# P08287, Histone H1.11L in Gallus gallus

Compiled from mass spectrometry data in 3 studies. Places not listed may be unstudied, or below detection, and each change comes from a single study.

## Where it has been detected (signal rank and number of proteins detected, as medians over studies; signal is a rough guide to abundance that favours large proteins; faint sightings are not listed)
- midbrain; rank 380 of 5800 (1 study)
- DT40 cells; rank 720 of 5100 (2 studies, 110 to 1300)

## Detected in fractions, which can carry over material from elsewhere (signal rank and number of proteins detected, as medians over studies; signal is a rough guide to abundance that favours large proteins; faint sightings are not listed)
- DT40 cells, chromatin; rank 360 of 4200 (1 study)